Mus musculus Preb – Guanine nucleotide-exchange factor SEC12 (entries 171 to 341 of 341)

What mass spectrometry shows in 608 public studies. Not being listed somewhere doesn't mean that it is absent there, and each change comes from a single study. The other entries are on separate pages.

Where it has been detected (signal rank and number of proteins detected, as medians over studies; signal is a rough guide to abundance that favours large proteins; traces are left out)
* T cells  #2200 of 6100 (3 studies, 1800 to 2500)
* left ventricle  #2000 of 4900 (4 studies, 1000 to 2200)
* cortical thymic epithelial cells  #1500 of 2900 (1 study)
* heart  #1900 of 4500 (21 studies, middle half 1700 to 2300)
* skin  #2100 of 5400 (2 studies, 1700 to 2500)
* heart left ventricle  #2000 of 5000 (3 studies, 1600 to 2200)
* LM3 cells  #2200 of 5800 (1 study)
* nucleus accumbens  #2100 of 5400 (1 study)
* prefrontal cortex  #2200 of 5600 (4 studies, 1700 to 3400)
* Hoxb8-derived neutrophils  #1800 of 3900 (1 study)
* dentate gyrus  #2000 of 4700 (1 study)
* brain  #2300 of 5900 (31 studies, middle half 2100 to 2600)
* peritoneal exudate cells  #2000 of 4700 (1 study)
* pericytes  #2100 of 5000 (1 study)
* bone marrow inflammatory monocytes  #2400 of 6700 (1 study)
* dorsal root ganglion macrophages  #1300 of 1900 (1 study)
* peritoneal mast cells  #2100 of 4700 (1 study)
* pulmonary artery smooth muscle cells  #1400 of 2200 (1 study)
* activated splenocytes  #2100 of 5000 (1 study)
* right ventricle  #2100 of 4900 (3 studies, 1100 to 2200)
* N9 microglia  #2400 of 6300 (1 study)
* triceps brachii muscle  #1400 of 2000 (1 study)
* immortalized bone marrow-derived macrophages  #2000 of 4300 (4 studies, 1200 to 3200)
* neuroblastoma tumor  #2800 of 8200 (2 studies, 2200 to 3400)
* retina  #2100 of 4800 (7 studies, 1700 to 3000)
* activated T cells  #1500 of 2300 (1 study)
* blood progenitor cells  #2800 of 8300 (1 study)
* glomerulus  #2000 of 4200 (5 studies, 1100 to 3200)
* cortex  #2300 of 5400 (2 studies, 1700 to 2900)
* CGR8 cells  #2400 of 6000 (1 study)
* bone marrow monocytes  #2000 of 4100 (1 study)
* aorta  #2100 of 4400 (3 studies, 1500 to 2100)
* cecum  #2000 of 4200 (1 study)
* naive CD8+ T cells  #2200 of 4700 (2 studies, 1400 to 2900)
* lung tumor  #2300 of 5500 (1 study)
* testis  #2500 of 6600 (6 studies, 1700 to 3700)
* spermatocytes  #2600 of 7000 (1 study)
* Purkinje cells  #1600 of 2600 (1 study)
* oocytes and preimplantation embryos  #1600 of 2600 (1 study)
* brainstem  #2200 of 5000 (2 studies, 2000 to 2400)
* CD4+ T cells  #2700 of 7100 (7 studies, 1200 to 3400)
* muscle  #1900 of 3500 (2 studies, 1400 to 2400)
* hippocampus  #2300 of 5100 (24 studies, middle half 1900 to 2600)
* cortical astrocytes  #2600 of 6500 (1 study)
* cerebral cortex  #2700 of 6600 (9 studies, middle half 2300 to 2800)
* colon (Mus musculus with Citrobacter rodentium)  #2300 of 4700 (1 study)
* forearm bone  #2600 of 6400 (1 study)
* superior mesenteric artery  #1600 of 2400 (1 study)
* lymph node T cells  #2800 of 7000 (1 study)
* 3T3-L1 adipocytes  #1800 of 3000 (1 study)
* calvaria  #2300 of 4600 (1 study)
* NSC-34 cells  #2700 of 6300 (1 study)
* hippocampal CA pyramidal cell layer  #2100 of 3800 (1 study)
* circle of Willis  #2200 of 4000 (1 study)
* T-cell blasts  #2200 of 4100 (1 study)
* B16-F10 cells  #3000 of 7400 (1 study)
* spinal cord neural stem cells  #2500 of 5400 (1 study)
* Ba/F3 cells  #2500 of 5300 (2 studies, 2200 to 2900)
* ventral tegmental area  #2000 of 3200 (1 study)
* naive CD4+ T cells  #2300 of 4500 (1 study)
* spermatogonia  #2700 of 5900 (2 studies)
* striatum  #2900 of 6500 (5 studies, 2700 to 4100)
* mammary xenograft tumor (Homo sapiens with Mus musculus)  #3200 of 8100 (1 study)
* NIH-3T3 cells  #2600 of 5300 (6 studies, 1600 to 3100)
* calvarial osteoblasts  #2500 of 4800 (1 study)
* paw skin  #3000 of 6900 (2 studies, 2400 to 3600)
* cortical GFP-negative cells  #2500 of 4700 (1 study)
* pelvis  #2800 of 6100 (1 study)
* sciatic nerve  #2900 of 6400 (5 studies, 2000 to 3600)
* cortical cultures (Mus musculus with Human alphaherpesvirus 1)  #2300 of 4100 (1 study)
* embryonic stem cells  #2600 of 5000 (20 studies, middle half 2000 to 2800)
* dentate gyrus granule cell layer  #2200 of 3700 (1 study)
* immortalized macrophages  #2600 of 4900 (1 study)
* pancreatic cancer organoids  #2700 of 5100 (1 study)
* E0771 cells  #2900 of 6000 (1 study)
* retinal progenitor cells  #2600 of 4700 (1 study)
* AML12 cells  #2400 of 4100 (3 studies, 1400 to 2500)
* osteoclasts  #2200 of 3400 (1 study)
* femur  #3000 of 6200 (1 study)
* mast cells  #3100 of 6600 (1 study)
* lens  #2200 of 3200 (1 study)
* spinal cord  #2200 of 3300 (3 studies, 2200 to 2500)
* Hoxb8 progenitor cells  #2700 of 4800 (1 study)
* CLU177 cells  #2500 of 4100 (1 study)
* cortico-hippocampal neurons  #2500 of 3800 (1 study)
* bone marrow pro/pre-B cells  #2600 of 4200 (1 study)
* induced regulatory T cells  #2500 of 3800 (1 study)
* kidney medullary cells  #2600 of 4200 (1 study)
* Hepa 1-6 cells  #3200 of 6100 (2 studies, 2700 to 3600)
* iKras PDAC cells  #2900 of 5100 (1 study)
* skin fibroblasts  #3000 of 5400 (1 study)
* cortical cultures  #2700 of 4200 (1 study)
* cultured hippocampal neurons  #2800 of 4400 (1 study)
* Pfa1 cells  #2700 of 4100 (1 study)
* neocortex  #3000 of 5100 (1 study)
* anterior presomitic mesoderm  #3700 of 7500 (1 study)
* gastruloids  #3100 of 5000 (1 study)
* posterior presomitic mesoderm  #4000 of 7400 (1 study)
* head  #3600 of 5800 (1 study)
* somites  #4100 of 7500 (1 study)
* frontal cortex  #3500 of 5400 (2 studies, 2800 to 4200)

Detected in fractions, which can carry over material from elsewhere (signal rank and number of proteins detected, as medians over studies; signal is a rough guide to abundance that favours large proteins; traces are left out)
* B16-F10 cells, protein aggregates  #250 of 1400 (1 study)
* bone marrow, membranes  #680 of 8500 (1 study)
* adipocytes, extracellular vesicles  #380 of 1800 (1 study)
* retina, membranes  #590 of 4200 (1 study)
* intestine, integral membranes  #460 of 1900 (1 study)
* brain microvessels, microvascular fragments  #1000 of 9100 (1 study)
* liver, mitochondria  #560 of 2700 (1 study)
* spleen, integral membranes  #510 of 2200 (1 study)
* pluripotent stem cells, chromatin  #920 of 5600 (1 study)
* kidney, integral membranes  #520 of 1700 (1 study)
* kidney, extracted fraction  #660 of 2300 (1 study)
* liver, cytoplasm  #1100 of 6600 (1 study)
* GT1-7 cells, light organelle pellet  #830 of 3500 (1 study)
* J774 macrophages, light membranes  #830 of 3100 (1 study)
* small intestinal epithelial cells, membranes  #1200 of 6400 (1 study)
* skeletal muscle, soluble fraction  #910 of 3100 (1 study)
* liver, nuclear extract  #1400 of 6500 (1 study)
* heart, membranes  #1300 of 4900 (1 study)
* C2C12 cells, cytoplasm  #1700 of 6900 (1 study)
* hippocampus, synaptosomes  #1600 of 6600 (2 studies, 1200 to 2100)
* gonadal white adipocytes, culture medium  #1900 of 6900 (1 study)
* cerebral cortex, synaptosomes  #2100 of 8100 (1 study)

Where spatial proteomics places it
* endoplasmic reticulum and golgi apparatus  E14TG2a cells
* endoplasmic reticulum  cortical neurons

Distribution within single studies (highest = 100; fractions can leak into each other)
* liver 100, kidney 60, brain 46
* kidney 100, lung 57, spleen 54, thymus 34
* small intestine 100, stomach 90, liver 88, spleen 88, down to heart 32
* dorsal root ganglion 100, dorsal spinal cord 49, paw skin 42, sciatic nerve 22
* fractions of neural stem cells: nucleus 100, whole 60, cytosol 16
* fractions of 4T1 cells: 2800 g pellet 100, blebbisomes 41, large extracellular vesicles 35, motile vesicles 9, down to small extracellular vesicles 3

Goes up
* single pre-implantation mouse embryos | mTOR inhibitor (5 days) vs normal E4.5 | 1.7x (n=4)
* NP-40 soluble fraction of left ventricles of 14-17 week old mice | Rbm20 R636Q knock-in vs wild type | 1.7x (n=6)
* neutrophils differentiated from mouse Hoxb8 cells for 4 days vs mouse Hoxb8 cell-derived progenitors, before differentiation | day 4 neutrophils vs day 0 progenitors, control cells | 2x (n=3)
* mitochondria isolated from liver of adult C3H/HeJ mice | DEN-induced tumor vs saline-treated liver | 1.9x (n=8)
* mitochondria isolated from liver of adult C3H/HeJ mice | DEN-induced tumor vs nontumor tissue of DEN-treated mice | 2.4x (n=9)
* cytoplasmic fraction of livers from 3-month-old C57BL/6 mice | hepatocyte-specific Atg7 knockout vs control | 1.8x
* cytoplasmic fraction of livers from 3-month-old C57BL/6 mice | hepatocyte Atg7 knockout with p62 T352A vs control | 1.8x
* mouse NIH-3T3 fibroblasts | valinomycin vs vehicle | 13x (n=3)
* mouse NIH/3T3 fibroblasts | cycloheximide vs control | 1.5x (n=4)
* primary hepatocytes isolated from liver of adult male C57BL/6NTac mice and 2D-cultured vs liver of adult male C57BL/6NTac mice | 24 h 2D culture of primary hepatocytes vs whole liver | 1.9x (n=8)
* laser-microdissected type I fibers of soleus and tibialis anterior muscle from mice | homozygous R349P desmin knock-in vs wild type, type I fibers | quantified only in HOM type I (n=3)
* sorted male germ cells from mouse testis | zygotene vs leptotene spermatocytes | 1.5x (n=3)
* synaptic membrane fraction from striatum of mice | glutamatergic neuron-specific Fbxo7 knockout vs wild type | 1.5x (n=3)

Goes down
* primary B cells from mouse lymph nodes, activated in culture | LPS + IL-4 stimulation vs naive | 1.5x (n=3)
* B cells purified from lymph nodes of adult C57BL/6 mice | anti-IgM + IL-4 (40 h) vs naive | 1.6x (n=3)
* blastocysts from C57BL/6J female x PWK/PhJ male mice, cultured in vitro from 8-cell embryos vs full-grown oocytes of C57BL/6J female mice | blastocyst vs full-grown oocyte | 1.9x (n=2)
* CD8+ T cells from wild-type mice | CD3/CD28 stimulation for 48 h vs not stimulated, Foxk1 knockout | 1.6x (n=4)
* liver of mice | liver-specific Lonp1 knockout vs wild type | 1.5x (n=3)
* mouse NIH-3T3 fibroblasts | valinomycin with oleic acid vs valinomycin alone | quantified only in Valinomycin (n=3)

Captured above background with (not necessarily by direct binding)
* streptavidin pull-downs of biotinylated proteins from isolated cortical blood vessels of adult mice with astrocyte-specific AAV expression | astrocyte TurboID endfoot pull-down vs tdTomato control pull-down, both LPS-injected | quantified only in TurboID LPS (n=3)
* streptavidin pull-downs of V5-FZD4-BioID from mouse bEnd.3 brain endothelial cells vs streptavidin pull-downs of GFP-BioID from mouse bEnd.3 brain endothelial cells | FZD4-BioID pull-down vs GFP-BioID pull-down | 4.5x (n=2)
* ChIP pull-downs of crosslinked chromatin from mouse R1E embryonic stem cells | TRF2 ChIP vs IgG ChIP | 4.7x (n=4)
* phagosome lumen proximity-labeling pull-downs from immortalized mouse bone marrow-derived macrophages | HRP-coated E. coli phagosome labeling vs unlabeled E. coli control | quantified only in HRP E. coli (n=3)
* ChIP pull-downs of crosslinked chromatin from mouse liver | TRF2 ChIP vs IgG ChIP | quantified only in TRF2 ChIP (n=4)

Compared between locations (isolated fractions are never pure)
* extracellular vesicles from mouse 4T1 breast cancer cells | MoVes vs small EVs | 3.9x higher (n=3)
* extracellular vesicles from mouse 4T1 breast cancer cells | MoVes vs large EVs | 4.2x lower (n=3)
* Mus musculus | brain capillary fraction vs whole brain lysate | 1.7x higher (n=4)
* Mus musculus | isolated brain endothelial cells vs full brain tissue | 1.7x higher (n=4)
* Mus musculus | dorsal spinal cord vs dorsal root ganglia | 2x lower (n=6)
* laser-capture microdissected regions of mouse small intestine | crypt region (Paneth cell-enriched) vs smooth muscle | 1.9x higher (n=3)
* Mus musculus nuclear extract | kidney vs liver, ZT4 | 2.3x lower (n=3)
* Mus musculus nuclear extract | kidney vs liver, ZT7 | 2.7x lower (n=3)
* heart tissue of mice | left atrium vs left ventricle | 1.6x higher (n=3)
* Mus musculus | liver vs brain | 2.2x higher (n=2)
* Mus musculus | liver vs brain | 1.6x higher (n=2)
* Mus musculus | lung vs kidney | 2x lower (n=3)
* Mus musculus nuclear extract | lung vs liver, ZT7 | 3x lower (n=3)
* mouse neural stem cells | nucleus vs whole cell input | 1.6x higher (n=4)
* mouse neural stem cells | nucleus vs cytosol | 5.8x higher (n=4)
* Mus musculus | thymus vs spleen | 1.8x lower (n=3)